**CAMK1D, Calcium/calmodulin dependent protein kinase ID, Sus scrofa**

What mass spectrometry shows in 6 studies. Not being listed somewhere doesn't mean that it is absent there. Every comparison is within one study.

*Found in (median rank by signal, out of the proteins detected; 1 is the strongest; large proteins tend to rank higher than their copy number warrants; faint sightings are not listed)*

caudate nucleus	no. 1600 of 5100 (1 study)
cerebral cortex	no. 1700 of 4600 (1 study)
pancreas	no. 2100 of 6500 (2 studies, 1800 to 2400)
endometrium	no. 2300 of 5100 (1 study)
left atrium	no. 3000 of 5200 (1 study)
lung	no. 3900 of 6100 (1 study)